## Nucleolar protein 9 (nop9) in Schizosaccharomyces pombe

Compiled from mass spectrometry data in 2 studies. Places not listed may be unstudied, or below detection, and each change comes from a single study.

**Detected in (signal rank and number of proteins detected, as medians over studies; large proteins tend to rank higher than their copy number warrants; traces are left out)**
- cultured cells: rank 1500 of 3600 (1 study)

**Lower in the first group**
- Schizosaccharomyces pombe whole-cell lysates; phosphate-free medium for 4 h vs before starvation: 1.4×
- Schizosaccharomyces pombe whole-cell lysates; phosphate-free medium for 8 h vs before starvation: 1.8×
- Schizosaccharomyces pombe whole-cell lysates; phosphate-free medium for 12 h vs before starvation: 1.8×
- Schizosaccharomyces pombe whole-cell lysates; phosphate-free medium for 24 h vs before starvation: 1.7×